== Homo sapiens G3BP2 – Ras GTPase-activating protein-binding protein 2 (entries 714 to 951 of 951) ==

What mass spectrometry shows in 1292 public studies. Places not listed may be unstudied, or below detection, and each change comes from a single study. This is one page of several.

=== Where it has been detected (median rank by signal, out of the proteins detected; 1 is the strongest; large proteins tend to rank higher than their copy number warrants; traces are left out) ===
trophectoderm stem cells	no. 1900 of 3000 (1 study)
JHOC-5 cells	no. 2800 of 6900 (2 studies, 2600 to 3000)
differentiated neural progenitor cells	no. 2600 of 5900 (1 study)
conventional CD4+ T cells	no. 1900 of 3000 (1 study)
substantia nigra	no. 2400 of 5000 (2 studies, 2100 to 2700)
MCF7 and T47D cells	no. 2900 of 7400 (1 study)
lung microvascular endothelial cells	no. 2300 of 4600 (1 study)
exocrine pancreas parenchyma	no. 1700 of 2500 (1 study)
neutrophils	no. 2400 of 5000 (1 study)
pancreatic tumor epithelium	no. 2000 of 3200 (1 study)
breast	no. 2900 of 6600 (2 studies, 1600 to 4100)
anterior lens capsule	no. 2600 of 5500 (1 study)
stratum corneum	no. 2100 of 3500 (1 study)
exocrine pancreas	no. 3000 of 6700 (1 study)
brown adipocytes	no. 2000 of 3100 (1 study)
MDA-MB-231-LM2 cells	no. 2700 of 5600 (1 study)
liver metastasis	no. 3100 of 7000 (1 study)
bladder cancer cell lines	no. 2600 of 4900 (1 study)
thoracic aorta	no. 3100 of 6800 (1 study)
hepatocyte spheroids	no. 2300 of 3700 (1 study)
right atrial appendage	no. 2400 of 3900 (1 study)
lung adenocarcinoma cells	no. 3300 of 7100 (2 studies, 2600 to 3900)
patient-derived tumoroids	no. 3200 of 6600 (1 study)
colorectal adenoma	no. 2800 of 5200 (2 studies, 2800 to 2900)
heart	no. 2500 of 4200 (1 study)
platelets	no. 2300 of 3500 (3 studies, 1700 to 2500)
IGROV1 cells	no. 2900 of 5200 (1 study)
carotid atherosclerotic plaque	no. 2700 of 4400 (1 study)
proximal tubular epithelial cells	no. 3200 of 6400 (1 study)
AML blasts	no. 3100 of 5800 (2 studies, 1900 to 4300)
ES-2 cells	no. 2900 of 4800 (1 study)
KURAMOCHI cells	no. 3000 of 5100 (1 study)
OVSAHO cells	no. 3000 of 5000 (1 study)
pleura	no. 3200 of 5500 (1 study)
urinary bladder	no. 3100 of 4600 (1 study)
iPSC-derived microglia	no. 3700 of 6700 (2 studies, 3700 to 3800)
bile duct	no. 3100 of 4600 (1 study)
pelvis	no. 3400 of 5400 (1 study)
pancreatic stroma	no. 3500 of 5300 (1 study)
vertebra	no. 3800 of 5700 (1 study)
cultured adipocytes	no. 3900 of 6000 (1 study)
pelvis bone marrow	no. 3700 of 5500 (1 study)
vertebra bone marrow	no. 3800 of 5400 (1 study)

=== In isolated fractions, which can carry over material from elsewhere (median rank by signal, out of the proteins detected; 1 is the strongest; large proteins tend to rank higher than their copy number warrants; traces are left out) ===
T-47D cells, extracellular vesicles	no. 74 of 690 (1 study)
fibroblasts, organelles (Homo sapiens with Murine respirovirus)	no. 440 of 6700 (1 study)
rhabdomyosarcoma cells, membranes	no. 370 of 4500 (1 study)
HEK293F cells, sucrose cushion pellet	no. 250 of 2000 (1 study)
MDS-L cells, nucleus	no. 280 of 2400 (1 study)
fibroblasts, organelles	no. 480 of 6700 (1 study)
substantia nigra pars compacta, neuromelanin granules	no. 220 of 1200 (1 study)
Huh7 cells, polysomes (Homo sapiens with Poliovirus)	no. 210 of 990 (1 study)
Huh7 cells, polysomes (Homo sapiens with Zika virus)	no. 220 of 960 (1 study)
Huh7 cells, polysomes	no. 230 of 990 (1 study)
HEK293 cells, nucleoplasm	no. 470 of 4000 (1 study)
HEK293 cells, Sarkosyl-soluble fraction	no. 440 of 3300 (1 study)
mammary epithelial cells, ribosomes	no. 230 of 880 (1 study)
Huh7 cells, cytoplasm	no. 620 of 5700 (1 study)
HEK293T cells, microsomes	no. 740 of 6400 (1 study)
HEK293 cells, nucleus	no. 330 of 1200 (1 study)
KG-1a cells, SMA-resistant membranes	no. 490 of 2700 (1 study)
U2OS cells, microtubule-enriched residue	no. 520 of 2800 (1 study)
NCI-H358 cells in decellularized lung scaffold, extracellular matrix extract (Homo sapiens with Rattus norvegicus)	no. 540 of 3000 (1 study)
HL-60 cells, nucleus	no. 360 of 1300 (1 study)
A549 cells, nucleus	no. 400 of 1500 (1 study)
HCT116 cells, cytoplasm	no. 590 of 3200 (1 study)
KM12L4a cells, culture medium	no. 540 of 2700 (1 study)
WI-26 fibroblasts, culture medium	no. 460 of 2000 (1 study)
kidney organoids, cellular fraction	no. 710 of 4100 (1 study)
HCT116 cells, membranes	no. 690 of 3800 (1 study)
MEG-01 cells, secretome	no. 540 of 2300 (1 study)
K562 cells, NP-40-soluble fraction	no. 850 of 5400 (1 study)
NCCIT cells, membranes	no. 670 of 3400 (1 study)
BLaER1 cells, chromatin	no. 800 of 4800 (1 study)
HEK293 cells, culture medium	no. 600 of 2500 (1 study)
LS1034 cells, culture medium	no. 900 of 5700 (1 study)
fibroblasts, nucleus	no. 980 of 6600 (1 study)
MDA-MB-231 cells, cytosol	no. 800 of 4200 (1 study)
fibroblasts, nucleus (Homo sapiens with Murine respirovirus)	no. 1000 of 6600 (1 study)
HEK293F cells, cytoplasm	no. 960 of 5700 (1 study)
BxPC-3 cells, culture medium	no. 640 of 2600 (1 study)
HEK293 cells, exported nanoparticle-condensate complexes	no. 650 of 2500 (1 study)
HCT116 cells, culture medium	no. 640 of 2500 (1 study)
cerebral cortex, microvessels	no. 1000 of 6100 (1 study)
HBEC34-KT cells, culture medium	no. 930 of 5000 (1 study)
engineered vascular tissue, ECM-enriched extract (guanidine)	no. 1200 of 7800 (1 study)
BEAS-2B cells, nucleus	no. 800 of 3600 (1 study)
iPSC-derived motor neurons, synaptosomes	no. 780 of 3300 (1 study)
Huh7 cells, nucleus	no. 880 of 4200 (1 study)
iPSC-derived cortical neurons, insoluble fraction	no. 810 of 3200 (1 study)
fetal cortex cerebroids, cellular CHAPS-soluble fraction	no. 740 of 2700 (1 study)
HEK293T cells, FUS droplets	no. 710 of 2400 (1 study)
MDA-MB-231 cells, membranes	no. 980 of 4300 (1 study)
HEK293F cells, cytosol	no. 820 of 2900 (1 study)
KE-37 cells, centrosomes	no. 850 of 3000 (1 study)
colorectal cancer organoids, culture medium	no. 950 of 3700 (1 study)
NGP cells, plasma membrane	no. 1200 of 5500 (1 study)
pancreatic cancer cell lines, cell surface	no. 940 of 3600 (1 study)
HUVEC, culture medium	no. 880 of 3100 (1 study)
angular gyrus, sarkosyl-insoluble fraction	no. 1400 of 7500 (1 study)
virions (Zaire ebolavirus with Homo sapiens)	no. 930 of 3300 (1 study)
16HBE14o- cells, microvesicles	no. 1000 of 3800 (1 study)
kidney organoids, extracellular matrix	no. 980 of 3500 (1 study)
MDA-MB-231 cells, nucleus	no. 1100 of 4600 (1 study)
HCT116 cells, nucleus	no. 990 of 3500 (3 studies, 500 to 1200)
engineered vascular tissue, soluble extract	no. 1500 of 8100 (1 study)
colorectal cancer cell lines, culture medium	no. 1100 of 4100 (1 study)
SW480 cells, culture medium	no. 1200 of 5100 (1 study)
IMR-90 cells, insoluble fraction	no. 1500 of 7300 (1 study)
angular gyrus, Sarkosyl-soluble fraction	no. 1200 of 4000 (1 study)
lung cancer cell lines, culture medium	no. 1200 of 4100 (1 study)
foreskin fibroblasts, cytoplasm	no. 1500 of 5900 (1 study)
glioblastoma cells, mitochondria-associated membranes	no. 1700 of 7500 (1 study)
naive pluripotent stem cells, chromatin	no. 1500 of 5600 (1 study)
fibroblasts, cytosol	no. 1700 of 6100 (1 study)
IMR-90 cells, soluble fraction	no. 2000 of 7100 (1 study)

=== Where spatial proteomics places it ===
high-density nucleosol, including ribosome	HCC827 cells, MCF7 cells, NCI-H322 cells, U251 cells
nucleus (UniProt gives cytoplasm and stress granule)	NCI-H1568 cells, NCI-H1975 cells, NCI-H2009 cells, NCI-H727 cells

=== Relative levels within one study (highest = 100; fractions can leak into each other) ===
hepatic stellate cells 100, liver sinusoidal endothelial cells 73, hepatocytes 37, Kupffer cells 15
SET-2 cells 100, THP-1 cells 90, PL-21 cells 88, Mono-Mac-6 cells 84, down to RS4;11 cells 32
SU.86.86 cells 100, TT cells 73, KYSE-270 cells 52, COR-L24 cells 29
embryonic stem cells 100, 2102Ep cells 63, foreskin fibroblasts 39
PNT2 cells membranes 100, SK-BR-3 cells membranes 82, Caco-2 cells membranes 29
PH5CH hepatocytes 100, HuH-6 cells 95, Hep3B cells 92, Huh7 cells 84, down to SNU-387 cells 44
SK-MEL-2 cells 100, BLM cells 91, K562 cells 77, NCI-H1975 cells 74, down to MCF7 cells 42
PH5CM-LTb1 cells 100, PH5CH cells 98, Huh-6 cells 93, PH5CH-LTm cells 91, down to SNU-387 cells 43
NIH:OVCAR-3 cells 100, A2780 cells 79, IGROV1 cells 67, ES-2 cells 63, down to CaOV3 cells 35

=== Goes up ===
primary B cells isolated from human peripheral blood and cultured; EBV infection (2 days) vs uninfected: 1.8× (n=3)
primary B cells isolated from human peripheral blood and cultured; EBV infection (4 days) vs uninfected: 2× (n=3)
primary B cells isolated from human peripheral blood and cultured; EBV infection (7 days) vs uninfected: 1.8× (n=3)
primary B cells isolated from human peripheral blood and cultured; EBV infection (14 days) vs uninfected: 1.6× (n=3)
primary B cells isolated from human peripheral blood and cultured; EBV infection (28 days) vs uninfected: 1.6× (n=3)
extracellular vesicles released by primary human brain microvascular endothelial cells grown in culture; 50 µM morphine (24 h) vs untreated: 1.9× (n=3)
surgically resected breast tissue from patients with triple-negative breast cancer; triple-negative breast tumor vs matched adjacent non-tumor tissue: 2.1× (n=9)
human clear cell renal cell carcinoma (ccRCC) cell line cells; STBD1 siRNA knockdown vs control siRNA: 1.7× (n=3)
brain microvessels isolated from post-mortem human cortex; development group (neonates and infants) vs children and adults: 1.7× (n=10)
primary chronic lymphocytic leukemia B cells from peripheral blood of patients, cultured ex vivo; 12 h after BCR stimulation vs before stimulation: 1.6× (n=6)
primary chronic lymphocytic leukemia B cells from peripheral blood of patients, cultured ex vivo; 48 h after BCR stimulation vs before stimulation: 1.8× (n=6)
primary chronic lymphocytic leukemia B cells from peripheral blood of patients, cultured ex vivo; 96 h after BCR stimulation vs before stimulation: 1.8× (n=6)
cortical neurons differentiated from human induced pluripotent stem cells vs neural progenitor cells differentiated from human induced pluripotent stem cells; neurons vs neural progenitor cells: 1.6× (n=6)
10-week cortical organoids differentiated from human induced pluripotent stem cells vs human induced pluripotent stem cells (UCLiOO017-A-1 line); cortical organoids (IDMA medium) vs undifferentiated iPSCs: 1.7× (n=3)
human HEK293 Flp-In T-REx cells; ATP5MG-tFT expression vs no fusion protein: quantified only in ATP5MG-tFT (n=4)
small extracellular vesicles from the supernatant of human iPSC-derived astrocytes; JC polyomavirus infection (day 14) vs mock infection: 1.8× (n=4)
small extracellular vesicles from the supernatant of human iPSC-derived astrocytes; JC polyomavirus infection (day 21) vs mock infection: 2.8× (n=4)
small extracellular vesicles from the supernatant of human iPSC-derived astrocytes; JC polyomavirus infection (day 28) vs mock infection: 2.1× (n=4)
macrophages differentiated from human induced pluripotent stem cells; IFNγ plus LPS (48 h) vs untreated: 2.1× (n=3)
kidney organoids differentiated from human induced pluripotent stem cells; day 34 vs day 22 of differentiation: 2.5× (n=3)
fresh-frozen tumour tissue from patients with liver or bile duct cancers; hepatocellular carcinoma vs intrahepatic cholangiocarcinoma on normal liver: 2.6× (n=6)
human LM3 hepatocellular carcinoma cells; MALAT1 knockdown vs negative control: 1.8× (n=3)
surgically resected lung tissue from lung adenocarcinoma patients; lung adenocarcinoma vs matched adjacent normal lung: 1.9× (n=22)
laser-microdissected cells from FFPE lymph node tissue of a patient with composite lymphoma; classical Hodgkin lymphoma cells vs small lymphocytic lymphoma cells: 8.7× (n=4, technical repeats)
IL-2 expanded human MAIT cells isolated from blood and cultured; stimulation (anti-CD3/CD28, IL-12, IL-18, 18 h) vs IL-2 only: 1.6× (n=4)
human MDA-MB-231 breast cancer cells vs human MCF-10A breast epithelial cells; MDA-MB-231 triple-negative breast cancer cells vs non-tumorigenic MCF-10A cells: 1.7× (n=9)
human induced pluripotent stem cell-derived retinal pigment epithelium monolayers; 48 h after enzymatic dissociation vs undissociated monolayer: 1.3× (n=3)
full-thickness skin biopsies from leg wounds of healthy older adults; 2 days after wounding vs 1 day after wounding: 1.4× (n=14)
full-thickness skin biopsies from leg wounds of healthy older adults; 7 days after wounding vs 1 day after wounding: 1.5× (n=14)
culture supernatant of human THP-1 cells; TNF plus cycloheximide (24 h) vs before treatment: 2.3× (n=4)
human VCaP prostate cancer cells after 2 days in hormone-deprived medium; 1 nM R1881 for 14 h vs DMSO: 1.5× (n=3)
human VCaP prostate cancer cells after 2 days in hormone-deprived medium; 1 nM R1881 for 28 h vs DMSO: 1.7× (n=3)

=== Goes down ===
human A673 Ewing sarcoma cells with doxycycline-inducible EWSR1-FLI1 shRNA; doxycycline-induced EWSR1-FLI1 knockdown vs untreated: 1.6× (n=3)
chronically stimulated human primary CD8+ T cells expanded in culture; TWS119 (7 µmol/L) vs DMSO: 1.8× (n=3)
human neocortex-derived neuroepithelial stem cell cultures; 60 days of differentiation vs undifferentiated stem cells: 2.1× (n=3)
embryoid bodies differentiated from human H9 embryonic stem cells vs human H9 embryonic stem cells; embryoid body differentiation vs undifferentiated stem cells: 1.5× (n=3)
embryoid bodies differentiated from human HS980 embryonic stem cells vs human HS980 embryonic stem cells; embryoid body differentiation vs undifferentiated stem cells: 1.5× (n=3)
frontal cortex tissue homogenates from human donors; Alzheimer's disease (Braak 4-6) vs non-demented controls (Braak 0-3): 1.6× (n=30)
frontal cortex tissue homogenates from human donors; cerebral amyloid angiopathy vs non-demented controls (Braak 0-3): 2.6× (n=5)
human HCT116 colorectal cancer cells; miR-497-5p mimic vs negative control mimic: 1.7× (n=3)
urea-soluble insoluble fraction of human HEK293 cells transfected with huntingtin exon 1 constructs; Httex1 72Q vs Httex1 16Q: 1.8× (n=3)
human HEK293 cells; MRPS27 knockout vs wild type: 2.7× (n=4)
human HEK293T cells; DMAC1 knockout vs wild type: 1.8× (n=3)
human HEK293T cells; MLN4924 vs DMSO in cysteine-free medium: 1.6× (n=4)
3D spheroids of primary human hepatocytes; serum-free substitute vs fetal bovine serum at seeding, 3 weeks culture: 1.6× (n=4)
human HL-60 acute myeloid leukemia cells; venetoclax-azacitidine resistant subline vs parental: 1.5× (n=4)
polysomes isolated from human Huh7 cells; poliovirus (3 h) vs mock: 2.3× (n=3)
polysomes isolated from human Huh7 cells; poliovirus (4 h) vs mock: 2.9× (n=3)
H9 human embryonic stem cells differentiating into induced neurons by NGN2 induction; day 2 vs day 0 of neuronal differentiation: 1.4× (n=2)
H9 human embryonic stem cells differentiating into induced neurons by NGN2 induction; day 4 vs day 0 of neuronal differentiation: 1.6× (n=2)
H9 human embryonic stem cells differentiating into induced neurons by NGN2 induction; day 6 vs day 0 of neuronal differentiation: 1.5× (n=2)
H9 human embryonic stem cells differentiating into induced neurons by NGN2 induction; day 8 vs day 0 of neuronal differentiation: 1.4× (n=2)
human iPSC-derived cells carrying doxycycline-inducible NGN2, cultured feeder-free; day 14 of neuronal induction vs undifferentiated iPSCs: 1.7× (n=3)
human induced pluripotent stem cells 201B7 vs human dermal fibroblasts HDF1388 in culture; iPSC 201B7 vs parental dermal fibroblasts: 2.3× (n=3)
human induced pluripotent stem cells differentiated into keratinocytes in culture; day 17 of differentiation vs day 0: 2.1× (n=5)
human KOLF2.1J iPSCs differentiated into neurons in culture; day 14 of neuronal differentiation vs undifferentiated iPSCs: 1.5× (n=5)
human KOLF2.1J iPSCs differentiated into neurons in culture; day 21 of neuronal differentiation vs undifferentiated iPSCs: 1.5× (n=5)
human KOLF2.1J iPSCs differentiated into neurons in culture; day 28 of neuronal differentiation vs undifferentiated iPSCs: 1.5× (n=5)
human NGN3-inducible iPSC-derived neurons (NGN3m line) differentiated in culture; day 5 vs day 0 of doxycycline-induced NGN3 differentiation: 1.8× (n=3)
human Ff-I01 iPSCs differentiated into hepatocyte-like cells in 2D culture; day 7 of differentiation vs day 0 iPSCs: 1.6× (n=3)
human Ff-I01 iPSCs differentiated into hepatocyte-like cells in 2D culture; day 13 of differentiation vs day 0 iPSCs: 1.4× (n=3)
human Ff-I01 iPSCs differentiated into hepatocyte-like cells in 2D culture; day 17 of differentiation vs day 0 iPSCs: 1.7× (n=2)
human MDA-MB-231 breast cancer cells; CD44 siRNA knockdown vs control: 1.3× (n=3)
human MDA-MB-231 triple-negative breast cancer cells; radioresistant vs parental (radiosensitive): 2.2× (n=3)
human MHH-ES-1 Ewing sarcoma cells with doxycycline-inducible EWSR1-FLI1 shRNA; doxycycline-induced EWSR1-FLI1 knockdown vs untreated: 1.5× (n=3)
human MOLM-14 acute myeloid leukemia cells; 100 nM crenolanib vs DMSO control: 1.5× (n=3)
human MOLM-14 acute myeloid leukemia cells; crenolanib plus HPI-1 combination vs DMSO control: 1.4× (n=3)
extracellular vesicles secreted by human MOLM-14 acute myeloid leukemia cells; 100 nM crenolanib vs DMSO control: 1.3× (n=3)
primary human monocyte-derived macrophages differentiated in vitro from blood CD14+ monocytes; M2c (M-CSF, then IL-10) vs M1 (GM-CSF, then LPS and IFN-γ): 6.3× (n=4)
immortalized human skeletal muscle cells (7304.1 line) in differentiation medium vs immortalized human skeletal muscle cells (7304.1 line) in proliferation medium; differentiation medium vs proliferation medium: 1.6× (n=3)
human prostate cancer cells; PDIA1 knockdown vs scrambled control: 3.8× (n=5)
human ReNcell neural stem cells differentiated into neurons; day 3 vs day 0 of neuronal induction, 2D culture: 1.9× (n=2)
human ReNcell neural stem cells differentiated into neurons; day 8 vs day 0 of neuronal induction, 2D culture: 1.8× (n=2)
human ReNcell neural stem cells differentiated into neurons; day 18 vs day 0 of neuronal induction, 2D culture: 1.7× (n=2)
human ReNcell neural stem cells differentiated into neurons; day 18 vs day 0 of neuronal induction, 3D culture: 1.6× (n=2)
human RWPE-1 benign prostate epithelial cells; KSFM vs MEM culture medium in RWPE-1 cells: 1.5× (n=3)
human SH-SY5Y neuroblastoma cells; retinoic acid in 10% FBS for 6 days vs undifferentiated: 1.5× (n=3)
undifferentiated human THP-1 monocytic cells; 20 nm ammonium gold nanoparticles (15 µg/mL, 24 h) vs untreated: 1.7× (n=3)
human WaGa Merkel cell carcinoma cells; TA shRNA knockdown vs no knockdown, both with doxycycline for 9 days: 1.7× (n=3)
human WERI-RB1 retinoblastoma cells; etoposide-resistant WERI-ETOR vs parental WERI-RB1: 1.7× (n=5)

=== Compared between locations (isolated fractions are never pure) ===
Homo sapiens; embryonal carcinoma cells vs foreskin fibroblasts: 1.7× higher (n=3)
Homo sapiens A549 cells; late vs early endosomes, infected without amphotericin B: 1.7× lower (n=3)
Homo sapiens CD4+ T cells; nucleus vs cytosol, resting cells: 1.6× lower (n=3)
cortical brain tissue of healthy adult humans; isolated cerebral vessels vs bulk cortical tissue: 1.8× lower (n=4)
microdissected layers of human developing neocortex; cortical plate vs ventricular zone: 2× higher (n=4, technical repeats)
Homo sapiens; embryonic stem cells vs foreskin fibroblasts: 2.4× higher (n=3)
Homo sapiens; fibroblasts vs iPSCs: 1.5× lower (n=3)
Homo sapiens HEK293F cells; nuclear fraction vs cytoplasmic fraction: 2.9× lower (n=4)
Homo sapiens; hepatic stellate cells vs hepatocytes: 2.8× higher (n=3)
Homo sapiens; HT-29 cells vs iPSCs: 1.4× lower (n=3)
Homo sapiens iPSC-derived cortical neurons; neurites vs somata, wild-type ZNF804A: 1.6× lower (n=5)
extracellular vesicles from conditioned medium of human Jurkat cells; 100,000 g pellet vs 10,000 g pellet: 2.2× lower (n=3)
Homo sapiens; KURAMOCHI vs NIHOVCAR3 cells: 1.6× lower (n=6)
human neural stem cells; nucleus vs cytosol: 1.7× lower (n=4)
Homo sapiens; hSYN1::dTomato+ neurons vs SOX2::EGFP+ progenitors at day 40: 1.7× higher (n=3)
Homo sapiens; hSYN1::dTomato+ neurons vs SOX2::EGFP+ progenitors at day 60: 1.6× higher (n=3)
Homo sapiens; hSYN1::dTomato+ neurons vs SOX2::EGFP+ progenitors at day 90: 1.6× higher (n=3)
Homo sapiens; hSYN1::dTomato+ neurons vs SOX2::EGFP+ progenitors at day 120: 1.5× higher (n=3)
Homo sapiens; islets vs exocrine tissue, non-pregnant: 1.6× higher (n=6)
Homo sapiens; PC3 vs 22RV1 cells, both vehicle controls in full medium: 1.6× lower (n=2)
human SW480 colorectal cancer cells; small extracellular vesicles vs cell lysate: quantified only in SW480 lysate (n=3)
human SW480 colorectal cancer cells; small membrane-bound remnants vs cell lysate: quantified only in SW480 lysate (n=3)
human SW620 colorectal cancer cells; small membrane-bound remnants vs cell lysate: 2× lower (n=3)
laser-microdissected formalin-fixed post-mortem human brain tissue; white matter vs cortex in control brain: 14× lower (n=3)

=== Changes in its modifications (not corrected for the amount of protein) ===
S141 and/or S149 phosphorylation (Q9UN86): differentiated human SGBS adipocytes at day 12; 2 µM rosiglitazone vs solvent control: quantified only in rosiglitazone (n=4)
S141 and/or S149 phosphorylation (Q9UN86): differentiated human SGBS adipocytes at day 12 vs human SGBS preadipocytes; differentiated adipocytes (solvent) vs preadipocytes: quantified only in preadipocytes (n=4)
S225 phosphorylation (Q9UN86): washed blood platelets from healthy adult volunteers; CRP-XL (10 µg/ml, 5 min) vs resting: 1.4× lower (n=5)
S225 phosphorylation (Q9UN86): differentiated human SGBS adipocytes at day 12 vs human SGBS preadipocytes; differentiated adipocytes (solvent) vs preadipocytes: 2.3× lower (n=4)
S235 phosphorylation (Q9UN86): human retinal pigment epithelial cells; okadaic acid vs untreated: 2.3× higher (n=3)
S245 phosphorylation (Q9UN86): human PANC-1 pancreatic carcinoma cells; vvDD-IL2 vaccinia virus infection vs mock: 7.9× higher (n=4)
S274 phosphorylation (Q9UN86): human PANC-1 pancreatic carcinoma cells; vvDD-IL2 vaccinia virus infection vs mock: 2.4× higher (n=4)
S319 phosphorylation (Q9UN86): human PANC-1 pancreatic carcinoma cells; vvDD-IL2 vaccinia virus infection vs mock: 3.1× higher (n=4)